## PPP2R5D (Serine/threonine-protein phosphatase 2A 56 kDa regulatory subunit) in Equus caballus [A0A9L0S711]

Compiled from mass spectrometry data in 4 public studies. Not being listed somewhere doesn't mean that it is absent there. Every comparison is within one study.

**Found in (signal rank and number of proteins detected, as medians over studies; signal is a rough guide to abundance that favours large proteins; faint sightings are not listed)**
- deep digital flexor tendon [no. 760 of 3900 (1 study)]
- myofibroblasts [no. 790 of 3200 (1 study)]
- common digital extensor tendon [no. 940 of 3800 (1 study)]
- superficial digital flexor tendon [no. 1000 of 4600 (1 study)]
- right atrium [no. 2000 of 4800 (1 study)]
- articular cartilage [no. 1800 of 3000 (1 study)]
- left ventricle [no. 2300 of 4500 (1 study)]
- right ventricle [no. 2400 of 4600 (1 study)]
- left atrium [no. 2500 of 4500 (1 study)]